# Actin filament-associated protein 1-like 1 (AFAP1L1), Homo sapiens [Q8TED9]

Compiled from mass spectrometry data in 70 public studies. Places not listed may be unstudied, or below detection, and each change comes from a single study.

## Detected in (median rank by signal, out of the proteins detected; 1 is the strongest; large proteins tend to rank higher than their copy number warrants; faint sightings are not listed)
- liver sinusoidal endothelial cells; rank 1500 of 6800 (1 study)
- tumor interstitial fluid; rank 860 of 2200 (1 study)
- DKFZ-BT40 cells; rank 1600 of 5600 (1 study)
- endothelial cells; rank 1500 of 4300 (1 study)
- cardiac endothelial cells; rank 2500 of 8400 (1 study)
- subcutaneous adipose tissue; rank 1900 of 3900 (1 study)
- dermal microvascular endothelial cells; rank 2600 of 6500 (1 study)
- HMC3 cells; rank 3100 of 8100 (2 studies, 2800 to 3500)
- dermal lymphatic endothelial cells; rank 2500 of 4600 (1 study)
- lung endothelial cells; rank 3500 of 8500 (1 study)
- coronary artery endothelial cells; rank 2600 of 4800 (1 study)
- endothelial colony forming cells; rank 3500 of 8300 (1 study)
- liver endothelial cells; rank 3500 of 8400 (1 study)
- BT40 cells; rank 2600 of 4600 (1 study)
- HFFF-TERT fibroblasts (Homo sapiens with human cytomegalovirus); rank 2900 of 5800 (1 study)
- 451Lu cells; rank 2500 of 4000 (1 study)
- aortic endothelial cells; rank 3100 of 6100 (2 studies, 1300 to 5000)
- umbilical vein endothelial cells; rank 3200 of 6500 (1 study)
- lung microvascular endothelial cells; rank 2900 of 4600 (1 study)
- iPSC-derived endothelial cells; rank 3600 of 6700 (1 study)
- trophectoderm-like cells; rank 4100 of 8600 (1 study)
- placenta barrier model; rank 3800 of 7000 (1 study)
- T24 cells; rank 3400 of 5700 (1 study)
- kidney endothelial cells; rank 4200 of 8500 (1 study)
- DKFZ-BT66 cells; rank 3600 of 5700 (1 study)
- thoracic aorta; rank 3900 of 6800 (1 study)
- melanoma cells; rank 4100 of 7400 (1 study)
- WM239A cells; rank 4100 of 7200 (1 study)
- cardiac organoids; rank 4000 of 6600 (1 study)
- N/TERT-1 keratinocytes; rank 4200 of 6900 (1 study)
- blood outgrowth endothelial cells; rank 4700 of 8300 (1 study)
- brain microvascular endothelial cells; rank 4200 of 6500 (2 studies, 3400 to 5000)
- Flp-In T-REx 293 cells; rank 4900 of 8300 (1 study)
- kidney tubular epithelial cells; rank 5100 of 9200 (1 study)
- urothelial cells (Homo sapiens with BK polyomavirus); rank 4700 of 7500 (1 study)
- brain endothelial cells; rank 5000 of 8500 (1 study)
- urothelial cells; rank 4700 of 7500 (1 study)
- HUVEC; rank 4900 of 7300 (2 studies, 4000 to 5800)
- PC-3 cells; rank 6000 of 9000 (1 study)
- SK-MEL-28 cells; rank 6800 of 11000 (1 study)
- iPSC-derived cardiomyocytes; rank 7100 of 11000 (1 study)

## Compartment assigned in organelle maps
- mitochondrion (UniProt gives cytoplasm and cell projection); NCI-H727 cells

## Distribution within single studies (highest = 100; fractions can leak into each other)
- thyroid cancer cells 100, biliary tract cancer cell lines 63, skin cancer cell lines 49, upper aerodigestive tract cancer cell lines 47, down to stomach cancer cell lines 9
- HCC1937 cells 100, BT-549 cells 31, HCC1187 cells 29, HCC1569 cells 22, down to LCC2 cells 15
- SUM149PT cells 100, HCC1143 cells 91, MDA-MB-157 cells 45, BT-20 cells 32, down to CAL-51 cells 21
- liver sinusoidal endothelial cells 100, Kupffer cells 2
- SUP-B15 cells 100, Kasumi-2 cells 95, MHH-CALL-2 cells 74, RCH-ACV cells 43, down to MN-60 cells 5

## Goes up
- alpha variant SARS-CoV-2 (7 days) vs not infected — human Calu-3 lung adenocarcinoma cells — 1.4x (n=3)
- development group (neonates and infants) vs children and adults — brain microvessels isolated from post-mortem human cortex — 3.7x (n=10)
- embryoid body differentiation vs undifferentiated stem cells — embryoid bodies differentiated from human HS980 embryonic stem cells vs human HS980 embryonic stem cells — 4.1x (n=3)
- follistatin vs untreated — human embryonic stem cell-derived skeletal muscle myotubes (GENEA016 line) differentiated in culture — 1.8x (n=3)
- MG132 (from 2 h after infection) vs no MG132, in vaccinia virus infection at 12 h — human HFFF-TERT fibroblasts — 1.4x (n=3)
- day 1 vs day 0 of neuronal differentiation — H9 human embryonic stem cells differentiating into induced neurons by NGN2 induction — 2.2x (n=2)
- day 2 vs day 0 of neuronal differentiation — H9 human embryonic stem cells differentiating into induced neurons by NGN2 induction — 4x (n=2)
- day 4 vs day 0 of neuronal differentiation — H9 human embryonic stem cells differentiating into induced neurons by NGN2 induction — 1.8x (n=2)
- erdafitinib-resistant vs parental — human JMSU1 bladder cancer cells — quantified only in resistant (n=3)
- differentiation day 2 (48 h) vs proliferating myoblasts (day -1) — immortalized human KM155C25 skeletal muscle satellite cells — 1.7x (n=3)
- differentiation day 3 (72 h) vs proliferating myoblasts (day -1) — immortalized human KM155C25 skeletal muscle satellite cells — 3.5x (n=3)
- differentiation day 4 (96 h) vs proliferating myoblasts (day -1) — immortalized human KM155C25 skeletal muscle satellite cells — 5x (n=3)
- transformed M1B26 cells vs MCF10A cells — FACS-sorted green-labelled human M1B26 cells (transformed MCF10A derivative) vs FACS-sorted red-labelled human MCF10A breast epithelial cells — 1.8x (n=5)
- IGF1 supplementation vs none, day 3 of differentiation — primary human myotubes differentiated in culture from skeletal muscle myoblasts in serum-free medium — 5.7x (n=4)
- IGF1 supplementation vs none, day 5 of differentiation — primary human myotubes differentiated in culture from skeletal muscle myoblasts in serum-free medium — 2.3x (n=4)
- IGF1 supplementation vs none, day 7 of differentiation — primary human myotubes differentiated in culture from skeletal muscle myoblasts in serum-free medium — 1.6x (n=4)
- IGF1 supplementation vs none, day 8 of differentiation — primary human myotubes differentiated in culture from skeletal muscle myoblasts in serum-free medium — 1.8x (n=4); this study has 4 more such comparisons
- laminar vs oscillatory shear stress — human umbilical vein endothelial cells (HUVEC) cultured under flow or static conditions — 2.2x (n=4)

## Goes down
- riboflavin-deficient vs 1 µM riboflavin medium, 144 h — human A375 melanoma cells — quantified only in riboflavin 144 h (n=5)
- gefitinib (48 h) vs untreated, both with control siRNA — human A431 epidermoid carcinoma cells — 1.6x (n=3)
- hESC-macrophage engraftment vs no macrophages, day 3 — engineered cardiac microtissues from human embryonic stem cell-derived cardiomyocytes and fibroblasts — 1.7x (n=7)
- STBD1 siRNA knockdown vs control siRNA — human clear cell renal cell carcinoma (ccRCC) cell line cells — 2.8x (n=3)
- 1% O2 vs 20% O2 for 7 days — primary human coronary artery endothelial cells cultured for 7 days — 1.8x (n=5)
- auxin-induced UPF1 depletion (12 h) vs DMSO — human HCT116 cells with auxin-inducible degron-tagged UPF1 — 2.5x (n=3)
- replicative senescent vs proliferative — NP-40-insoluble fraction of human IMR90 lung fibroblasts — quantified only in Proliferative (n=4)
- replicative senescent vs proliferative, both ATP-supplemented — NP-40-insoluble fraction of human IMR90 lung fibroblasts — quantified only in Proliferative ATP (n=4)
- serum starvation (0.01% FBS, 1 day) vs complete medium — proliferative early-passage human IMR90 lung fibroblasts — quantified only in untreated (n=3)
- replicative senescence vs proliferative, both treated with 8 uM Bortezomib for 4 h — human IMR90 lung fibroblasts — 1.7x (n=4)
- day 12 vs day 0 of neuronal differentiation — H9 human embryonic stem cells differentiating into induced neurons by NGN2 induction — 1.8x (n=2)
- day 7 of neuronal induction vs undifferentiated iPSCs — human iPSC-derived cells carrying doxycycline-inducible NGN2, cultured feeder-free — quantified only in iPSC (n=3)
- day 14 of neuronal induction vs undifferentiated iPSCs — human iPSC-derived cells carrying doxycycline-inducible NGN2, cultured feeder-free — quantified only in iPSC (n=3)
- WEHI-092 (10 µM, 24 h) vs DMSO — human MDA-MB-231 breast cancer cells — 2.3x (n=5)
- WEHI-092 (6 h) vs DMSO — human MDA-MB-231 breast cancer cells — 1.8x (n=5)
- WEHI-092 (24 h) vs DMSO — human MDA-MB-231 breast cancer cells — 2.3x (n=5)
- doxycycline-induced CTTN knockdown vs uninduced — Mel-167 circulating melanoma tumor cell line with doxycycline-inducible CTTN shRNA — 1.7x (n=3)
- IFN-γ (48 h) vs no IFN-γ, both with PTP4A1 siRNA — human NCI-H1944 lung adenocarcinoma cells — 1.7x (n=3)
- rosiglitazone vs DMSO (4 days) — in vitro differentiated human SGBS adipocytes — 2.2x (n=4)
- 10 µM TBBPS vs DMSO (4 days) — in vitro differentiated human SGBS adipocytes — 2.1x (n=4)
- rosiglitazone vs DMSO (8 days) — in vitro differentiated human SGBS adipocytes — 2.6x (n=3)
- 10 µM TBBPS vs DMSO (8 days) — in vitro differentiated human SGBS adipocytes — 2.2x (n=4); this study has 2 more such comparisons
- TBXT-inhibiting DARPin D4 vs control DARPin E3_5, both with non-targeting sgRNA — human UM-Chor1 chordoma cells expressing Cas9 — 2x (n=3)
- TBXT-inhibiting DARPin D4 vs control DARPin E3_5, both with IGFBP3 knockout — human UM-Chor1 chordoma cells expressing Cas9 — 1.9x (n=3)

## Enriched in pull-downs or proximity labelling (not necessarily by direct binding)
- IQGAP3 promoter region 1 DNA pull-down vs control pull-down — biotinylated DNA pull-downs from nuclear extracts of human glioblastoma stem cells — 5.7x (n=2)
- P44L HA-N-MYC pull-down vs control pull-down — anti-HA pull-downs from human HEK293 cells — 4.9x (n=2)

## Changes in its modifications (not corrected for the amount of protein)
- S104 phosphorylation (Q8TED9): 14H SGK inhibitor vs DMSO, both with IGF1 — human HEK293 cells — 1.8x lower (n=3)
- S329 phosphorylation (Q8TED9): 10% serum (10 min) vs untreated — human cardiac myocytes (HCM) in culture — 2x lower (n=4)
- S329 phosphorylation (Q8TED9): calcium ionophore-derived EVs (30 min) vs PBS — human HMEC-1 microvascular endothelial cells — 1.9x lower (n=3)
- S329 phosphorylation (Q8TED9): 2 µM rosiglitazone vs solvent control — differentiated human SGBS adipocytes at day 12 — 3.4x lower (n=4)
- S745 phosphorylation (Q8TED9): vvDD-IL2 vaccinia virus infection vs mock — human PANC-1 pancreatic carcinoma cells — 1.4x lower (n=4)
- S747 phosphorylation (Q8TED9): Salmonella infection (30 min) vs uninfected — human HCT116 cells — 1.7x higher (n=3)
- Y446 phosphotyrosine (Q8TED9): ETC-159 (56 h) vs vehicle — orthotopic xenograft tumours of human HPAF-II pancreatic cancer cells in NSG mice — 1.8x lower (n=5)